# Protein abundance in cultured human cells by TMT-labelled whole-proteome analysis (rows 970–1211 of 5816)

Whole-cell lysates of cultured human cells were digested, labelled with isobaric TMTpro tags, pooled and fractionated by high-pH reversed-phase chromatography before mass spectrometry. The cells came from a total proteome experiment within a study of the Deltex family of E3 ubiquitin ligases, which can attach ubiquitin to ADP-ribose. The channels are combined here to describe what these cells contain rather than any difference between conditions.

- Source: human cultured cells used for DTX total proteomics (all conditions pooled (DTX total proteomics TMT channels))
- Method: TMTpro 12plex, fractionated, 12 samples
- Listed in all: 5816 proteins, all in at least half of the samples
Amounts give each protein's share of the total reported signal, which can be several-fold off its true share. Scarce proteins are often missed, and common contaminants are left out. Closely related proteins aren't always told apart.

| rank | gene name | name | amount (ppm) |
| --- | --- | --- | --- |
| 970 | NCAPG | Condensin complex subunit 3 | 280 |
| 971 | CRNKL1 | Crooked neck-like protein 1 | 280 |
| 972 | EIF2A | Eukaryotic translation initiation factor 2A | 280 |
| 973 | VAPA | Vesicle-associated membrane protein-associated protein A | 280 |
| 974 | PDCD10 | Programmed cell death protein 10 | 280 |
| 975 | MAGED1 | Melanoma-associated antigen D1 | 280 |
| 976 | U2AF2 | Splicing factor U2AF 65 kDa subunit | 270 |
| 977 | LRRC40 | Leucine-rich repeat-containing protein 40 | 270 |
| 978 | CNP | 2',3'-cyclic-nucleotide 3'-phosphodiesterase | 270 |
| 979 | PPP2CB | Serine/threonine-protein phosphatase 2A catalytic subunit beta isoform | 270 |
| 980 | PPID | Peptidyl-prolyl cis-trans isomerase D | 270 |
| 981 | RAB11A | Ras-related protein Rab-11A | 270 |
| 982 | MRPL37 | Large ribosomal subunit protein mL37 | 270 |
| 983 | SLC25A6 | ADP/ATP translocase 3 | 270 |
| 984 | ALDH7A1 | Alpha-aminoadipic semialdehyde dehydrogenase | 270 |
| 985 | EEA1 | Early endosome antigen 1 | 270 |
| 986 | MAGOH | Protein mago nashi homolog | 270 |
| 987 | ANKHD1 | Ankyrin repeat and KH domain-containing protein 1 | 270 |
| 988 | AATF | Protein AATF | 270 |
| 989 | EIF2B3 | Translation initiation factor eIF2B subunit gamma | 270 |
| 990 | TBC1D15 | TBC1 domain family member 15 | 270 |
| 991 | TXNRD1 | Thioredoxin reductase 1, cytoplasmic | 270 |
| 992 | ELOB | Elongin-B | 270 |
| 993 | UAP1 | UDP-N-acetylhexosamine pyrophosphorylase | 270 |
| 994 | ARF1/ARF3 | ADP-ribosylation factor 1 | 270 |
| 995 | USP39 | Ubiquitin carboxyl-terminal hydrolase 39 | 270 |
| 996 | PGM2 | Phosphopentomutase | 270 |
| 997 | BICD2 | Protein bicaudal D homolog 2 | 270 |
| 998 | LONP1 | Lon protease homolog, mitochondrial | 270 |
| 999 | RAVER1 | Ribonucleoprotein PTB-binding 1 | 270 |
| 1000 | RPAP3 | RNA polymerase II-associated protein 3 | 270 |
| 1001 | NCBP1 | Nuclear cap-binding protein subunit 1 | 270 |
| 1002 | ZC3H14 | Zinc finger CCCH domain-containing protein 14 | 270 |
| 1003 | RBM12B | RNA-binding protein 12B | 270 |
| 1004 | CNN3 | Calponin-3 | 270 |
| 1005 | HSPA14 | Heat shock 70 kDa protein 14 | 270 |
| 1006 | RBM8A | RNA-binding protein 8A | 270 |
| 1007 | PRPSAP2 | Phosphoribosyl pyrophosphate synthase-associated protein 2 | 270 |
| 1008 | NUP62 | Nuclear pore glycoprotein p62 | 270 |
| 1009 | CHD1 | Chromodomain-helicase-DNA-binding protein 1 | 270 |
| 1010 | CSTF3 | Cleavage stimulation factor subunit 3 | 270 |
| 1011 | TFAM | Transcription factor A, mitochondrial | 260 |
| 1012 | TRA2B | Transformer-2 protein homolog beta | 260 |
| 1013 | MAP2K2 | Dual specificity mitogen-activated protein kinase kinase 2 | 260 |
| 1014 | ANAPC7 | Anaphase-promoting complex subunit 7 | 260 |
| 1015 | IK | Protein Red | 260 |
| 1016 | DPYSL2 | Dihydropyrimidinase-related protein 2 | 260 |
| 1017 | UBA6 | Ubiquitin-like modifier-activating enzyme 6 | 260 |
| 1018 | PPME1 | Protein phosphatase methylesterase 1 | 260 |
| 1019 | COPS3 | COP9 signalosome complex subunit 3 | 260 |
| 1020 | UPF3B | Regulator of nonsense transcripts 3B | 260 |
| 1021 | CDK4 | Cyclin-dependent kinase 4 | 260 |
| 1022 | AFDN | Afadin | 260 |
| 1023 | DBN1 | Drebrin | 260 |
| 1024 | SEC61A1 | Protein transport protein Sec61 subunit alpha isoform 1 | 260 |
| 1025 | SNRPD2 | Small nuclear ribonucleoprotein Sm D2 | 260 |
| 1026 | SAMHD1 | Deoxynucleoside triphosphate triphosphohydrolase SAMHD1 | 260 |
| 1027 | MAPK1 | Mitogen-activated protein kinase 1 | 260 |
| 1028 | ASCC3 | Activating signal cointegrator 1 complex subunit 3 | 260 |
| 1029 | NCKAP1 | Nck-associated protein 1 | 260 |
| 1030 | SEH1L | Nucleoporin SEH1 | 260 |
| 1031 | DHFR | Dihydrofolate reductase | 260 |
| 1032 | CDK11B | Cyclin-dependent kinase 11B | 260 |
| 1033 | ELP1 | Elongator complex protein 1 | 260 |
| 1034 | PCM1 | Pericentriolar material 1 protein | 260 |
| 1035 | SDHB | Succinate dehydrogenase [ubiquinone] iron-sulfur subunit, mitochondrial | 260 |
| 1036 | ADRM1 | Proteasomal ubiquitin receptor ADRM1 | 260 |
| 1037 | UBR5 | E3 ubiquitin-protein ligase UBR5 | 260 |
| 1038 | YTHDC2 | 3'-5' RNA helicase YTHDC2 | 260 |
| 1039 | DOCK7 | Dedicator of cytokinesis protein 7 | 260 |
| 1040 | UTP6 | U3 small nucleolar RNA-associated protein 6 homolog | 260 |
| 1041 | STOML2 | Stomatin-like protein 2, mitochondrial | 260 |
| 1042 | CMTR1 | Cap-specific mRNA (nucleoside-2'-O-)-methyltransferase 1 | 260 |
| 1043 | VAPB | Vesicle-associated membrane protein-associated protein B/C | 260 |
| 1044 | MRPS22 | Small ribosomal subunit protein mS22 | 260 |
| 1045 | ATP5PB | ATP synthase peripheral stalk subunit b, mitochondrial | 260 |
| 1046 | PSMB4 | Proteasome subunit beta type-4 | 260 |
| 1047 | FAM50A | Protein FAM50A | 260 |
| 1048 | TTC4 | Tetratricopeptide repeat protein 4 | 260 |
| 1049 | OTUB1 | Ubiquitin thioesterase OTUB1 | 260 |
| 1050 | APEH | Acylamino-acid-releasing enzyme | 260 |
| 1051 | ATAD3A | ATPase family AAA domain-containing protein 3A | 260 |
| 1052 | DLAT | Dihydrolipoyllysine-residue acetyltransferase component of pyruvate dehydrogenase complex, mitochondrial | 260 |
| 1053 | PAFAH1B1 | Platelet-activating factor acetylhydrolase IB subunit beta | 260 |
| 1054 | CHMP5 | Charged multivesicular body protein 5 | 260 |
| 1055 | COIL | Coilin | 250 |
| 1056 | GSS | Glutathione synthetase | 250 |
| 1057 | TBRG4 | FAST kinase domain-containing protein 4 | 250 |
| 1058 | MYO1B | Unconventional myosin-Ib | 250 |
| 1059 | AGK | Acylglycerol kinase, mitochondrial | 250 |
| 1060 | CBX5 | Chromobox protein homolog 5 | 250 |
| 1061 | AP1M1 | AP-1 complex subunit mu-1 | 250 |
| 1062 | CCDC47 | PAT complex subunit CCDC47 | 250 |
| 1063 | PKN2 | Serine/threonine-protein kinase N2 | 250 |
| 1064 | SCD | Stearoyl-CoA desaturase | 250 |
| 1065 | INCENP | Inner centromere protein | 250 |
| 1066 | CCDC12 | Coiled-coil domain-containing protein 12 | 250 |
| 1067 | DYNC1LI1 | Cytoplasmic dynein 1 light intermediate chain 1 | 250 |
| 1068 | RFC4 | Replication factor C subunit 4 | 250 |
| 1069 | EHD1 | EH domain-containing protein 1 | 250 |
| 1070 | RAD23B | UV excision repair protein RAD23 homolog B | 250 |
| 1071 | RNH1 | Ribonuclease inhibitor | 250 |
| 1072 | PBRM1 | Protein polybromo-1 | 250 |
| 1073 | LSG1 | Large subunit GTPase 1 homolog | 250 |
| 1074 | AHCTF1 | Protein ELYS | 250 |
| 1075 | NUP160 | Nuclear pore complex protein Nup160 | 250 |
| 1076 | LOC102724159 | Uncharacterized protein | 250 |
| 1077 | TOMM34 | Mitochondrial import receptor subunit TOM34 | 250 |
| 1078 | PCNP | PEST proteolytic signal-containing nuclear protein | 250 |
| 1079 | CPSF7 | Cleavage and polyadenylation specificity factor subunit 7 | 250 |
| 1080 | PDLIM1 | PDZ and LIM domain protein 1 | 250 |
| 1081 | DCTN2 | Dynactin subunit 2 | 250 |
| 1082 | PYCR1 | Pyrroline-5-carboxylate reductase 1, mitochondrial | 250 |
| 1083 | CGN | Cingulin | 250 |
| 1084 | EIF1/EIF1B | Eukaryotic translation initiation factor 1 | 250 |
| 1085 | SRPK1 | SRSF protein kinase 1 | 250 |
| 1086 | SUMO2 | Small ubiquitin-related modifier 2 | 250 |
| 1087 | PGRMC1 | Membrane-associated progesterone receptor component 1 | 250 |
| 1088 | GGCT | Gamma-glutamylcyclotransferase | 250 |
| 1089 | EIF3J | Eukaryotic translation initiation factor 3 subunit J | 250 |
| 1090 | MYO1C | Unconventional myosin-Ic | 250 |
| 1091 | SCRIB | Protein scribble homolog | 250 |
| 1092 | CCDC124 | Coiled-coil domain-containing protein 124 | 250 |
| 1093 | COPE | Coatomer subunit epsilon | 240 |
| 1094 | CSNK2A1/CSNK2A3 | Casein kinase II subunit alpha | 240 |
| 1095 | HLA-C | HLA class I histocompatibility antigen, C alpha chain | 240 |
| 1096 | NANS | N-acetylneuraminate-9-phosphate synthase | 240 |
| 1097 | BPNT1 | 3'(2'),5'-bisphosphate nucleotidase 1 | 240 |
| 1098 | CTNND1 | Catenin delta-1 | 240 |
| 1099 | SUCLG1 | Succinate--CoA ligase [ADP/GDP-forming] subunit alpha, mitochondrial | 240 |
| 1100 | UCHL5 | Ubiquitin carboxyl-terminal hydrolase isozyme L5 | 240 |
| 1101 | TEX10 | Testis-expressed protein 10 | 240 |
| 1102 | SLC25A24 | Mitochondrial adenyl nucleotide antiporter SLC25A24 | 240 |
| 1103 | GBF1 | Golgi-specific brefeldin A-resistance guanine nucleotide exchange factor 1 | 240 |
| 1104 | RBM3 | RNA-binding protein 3 | 240 |
| 1105 | MORF4L2 | Mortality factor 4-like protein 2 | 240 |
| 1106 | USP9X | Ubiquitin carboxyl-terminal hydrolase 9X | 240 |
| 1107 | RAB6A | Ras-related protein Rab-6A | 240 |
| 1108 | PRPF31 | U4/U6 small nuclear ribonucleoprotein Prp31 | 240 |
| 1109 | COPS2 | COP9 signalosome complex subunit 2 | 240 |
| 1110 | XPNPEP1 | Xaa-Pro aminopeptidase 1 | 240 |
| 1111 | SNRPB2 | U2 small nuclear ribonucleoprotein B'' | 240 |
| 1112 | SEC23IP | SEC23-interacting protein | 240 |
| 1113 | PSMD10 | 26S proteasome non-ATPase regulatory subunit 10 | 240 |
| 1114 | FAM162A | Protein FAM162A | 240 |
| 1115 | DDX51 | ATP-dependent RNA helicase DDX51 | 240 |
| 1116 | LAS1L | Ribosomal biogenesis protein LAS1L | 240 |
| 1117 | BLMH | Bleomycin hydrolase | 240 |
| 1118 | PSMA5 | Proteasome subunit alpha type-5 | 240 |
| 1119 | PTGES2 | Prostaglandin E synthase 2 | 240 |
| 1120 | ATXN10 | Ataxin-10 | 240 |
| 1121 | RBM17 | Splicing factor 45 | 240 |
| 1122 | RPS26/RPS26P11 | Small ribosomal subunit protein eS26 | 240 |
| 1123 | PSMB5 | Proteasome subunit beta type-5 | 240 |
| 1124 | YME1L1 | ATP-dependent zinc metalloprotease YME1L1 | 240 |
| 1125 | TPM3 | Tropomyosin alpha-3 chain | 240 |
| 1126 | CBR1 | Carbonyl reductase [NADPH] 1 | 240 |
| 1127 | TJP1 | Tight junction protein 1 | 240 |
| 1128 | PRRC2B | Protein PRRC2B | 240 |
| 1129 | XRCC1 | DNA repair protein XRCC1 | 240 |
| 1130 | KRR1 | KRR1 small subunit processome component homolog | 240 |
| 1131 | TMED10 | Transmembrane emp24 domain-containing protein 10 | 240 |
| 1132 | DUT | Deoxyuridine 5'-triphosphate nucleotidohydrolase, mitochondrial | 240 |
| 1133 | TSNAX | Translin-associated protein X | 240 |
| 1134 | KLC1 | Kinesin light chain 1 | 240 |
| 1135 | PTPRF | Receptor-type tyrosine-protein phosphatase F | 240 |
| 1136 | EIF2B4 | Translation initiation factor eIF2B subunit delta | 240 |
| 1137 | RBM15 | RNA-binding protein 15 | 240 |
| 1138 | PUS7 | Pseudouridylate synthase 7 homolog | 240 |
| 1139 | ENSA | Alpha-endosulfine | 240 |
| 1140 | EIF3H | Eukaryotic translation initiation factor 3 subunit H | 240 |
| 1141 | H1-2 | Histone H1.2 | 240 |
| 1142 | TSFM | Elongation factor Ts, mitochondrial | 240 |
| 1143 | KIF4A/KIF4B | Chromosome-associated kinesin KIF4A | 240 |
| 1144 | ANP32E | Acidic leucine-rich nuclear phosphoprotein 32 family member E | 240 |
| 1145 | SEPTIN7 | Septin-7 | 240 |
| 1146 | NHERF1 | Na(+)/H(+) exchange regulatory cofactor NHE-RF1 | 240 |
| 1147 | GEMIN4 | Gem-associated protein 4 | 240 |
| 1148 | CLINT1 | Clathrin interactor 1 | 240 |
| 1149 | SRPRB | Signal recognition particle receptor subunit beta | 240 |
| 1150 | IGF2BP2 | Insulin-like growth factor 2 mRNA-binding protein 2 | 240 |
| 1151 | RPS28 | Small ribosomal subunit protein eS28 | 240 |
| 1152 | URB2 | Unhealthy ribosome biogenesis protein 2 homolog | 240 |
| 1153 | CEP170 | Centrosomal protein of 170 kDa | 230 |
| 1154 | CYFIP1 | Cytoplasmic FMR1-interacting protein 1 | 230 |
| 1155 | SCFD1 | Sec1 family domain-containing protein 1 | 230 |
| 1156 | DNAJA2 | DnaJ homolog subfamily A member 2 | 230 |
| 1157 | DYNLL1 | Dynein light chain 1, cytoplasmic | 230 |
| 1158 | PSMD14 | 26S proteasome non-ATPase regulatory subunit 14 | 230 |
| 1159 | RAC1/RAC2 | Ras-related C3 botulinum toxin substrate 1 | 230 |
| 1160 | ERP29 | Endoplasmic reticulum resident protein 29 | 230 |
| 1161 | SH3GL1 | Endophilin-A2 | 230 |
| 1162 | RBM39 | RNA-binding protein 39 | 230 |
| 1163 | RBM22 | Pre-mRNA-splicing factor RBM22 | 230 |
| 1164 | RPL37 | Large ribosomal subunit protein eL37 | 230 |
| 1165 | NDUFA4 | Cytochrome c oxidase subunit NDUFA4 | 230 |
| 1166 | PRDX4 | Peroxiredoxin-4 | 230 |
| 1167 | PTPN1 | Tyrosine-protein phosphatase non-receptor type 1 | 230 |
| 1168 | TERF2IP | Telomeric repeat-binding factor 2-interacting protein 1 | 230 |
| 1169 | GNB1 | Guanine nucleotide-binding protein G(I)/G(S)/G(T) subunit beta-1 | 230 |
| 1170 | GRSF1 | G-rich sequence factor 1 | 230 |
| 1171 | GSTO1 | Glutathione S-transferase omega-1 | 230 |
| 1172 | DNAJB1 | DnaJ homolog subfamily B member 1 | 230 |
| 1173 | LMAN2 | Vesicular integral-membrane protein VIP36 | 230 |
| 1174 | CSK | Tyrosine-protein kinase CSK | 230 |
| 1175 | NDUFA9 | NADH dehydrogenase [ubiquinone] 1 alpha subcomplex subunit 9, mitochondrial | 230 |
| 1176 | ESD | S-formylglutathione hydrolase | 230 |
| 1177 | SLTM | SAFB-like transcription modulator | 230 |
| 1178 | PYCR2 | Pyrroline-5-carboxylate reductase 2 | 230 |
| 1179 | SSBP1 | Single-stranded DNA-binding protein, mitochondrial | 230 |
| 1180 | RPL36 | Large ribosomal subunit protein eL36 | 230 |
| 1181 | DYNC1I2 | Cytoplasmic dynein 1 intermediate chain 2 | 230 |
| 1182 | UBE2C | Ubiquitin-conjugating enzyme E2 C | 230 |
| 1183 | EIF3F | Eukaryotic translation initiation factor 3 subunit F | 230 |
| 1184 | DDX23 | Probable ATP-dependent RNA helicase DDX23 | 230 |
| 1185 | AP3D1 | AP-3 complex subunit delta-1 | 230 |
| 1186 | NOL10 | Nucleolar protein 10 | 230 |
| 1187 | DNM1L | Dynamin-1-like protein | 230 |
| 1188 | CLTA | Clathrin light chain A | 230 |
| 1189 | MRPS15 | Small ribosomal subunit protein uS15m | 230 |
| 1190 | GAR1 | H/ACA ribonucleoprotein complex subunit 1 | 230 |
| 1191 | RAB1B | Ras-related protein Rab-1B | 230 |
| 1192 | NME2 | Nucleoside diphosphate kinase B | 230 |
| 1193 | ATP6V1B2 | V-type proton ATPase subunit B, brain isoform | 230 |
| 1194 | PPAN | Suppressor of SWI4 1 homolog | 230 |
| 1195 | RAB10 | Ras-related protein Rab-10 | 230 |
| 1196 | ERP44 | Endoplasmic reticulum resident protein 44 | 230 |
| 1197 | SRSF10 | Serine/arginine-rich splicing factor 10 | 230 |
| 1198 | FMR1 | Fragile X messenger ribonucleoprotein 1 | 230 |
| 1199 | NMT1 | Glycylpeptide N-tetradecanoyltransferase 1 | 230 |
| 1200 | MYCBP2 | E3 ubiquitin-protein ligase MYCBP2 | 230 |
| 1201 | NOC4L | Nucleolar complex protein 4 homolog | 230 |
| 1202 | RPA2 | Replication protein A 32 kDa subunit | 230 |
| 1203 | FKBP5 | Peptidyl-prolyl cis-trans isomerase FKBP5 | 230 |
| 1204 | FKBP10 | Peptidyl-prolyl cis-trans isomerase FKBP10 | 230 |
| 1205 | LIMA1 | LIM domain and actin-binding protein 1 | 230 |
| 1206 | CIP2A | Protein CIP2A | 230 |
| 1207 | DAP3 | Small ribosomal subunit protein mS29 | 230 |
| 1208 | SNU13 | NHP2-like protein 1 | 220 |
| 1209 | GATD3 | Glutamine amidotransferase-like class 1 domain-containing protein 3, mitochondrial | 220 |
| 1210 | GPKOW | G-patch domain and KOW motifs-containing protein | 220 |
| 1211 | NOL8 | Nucleolar protein 8 | 220 |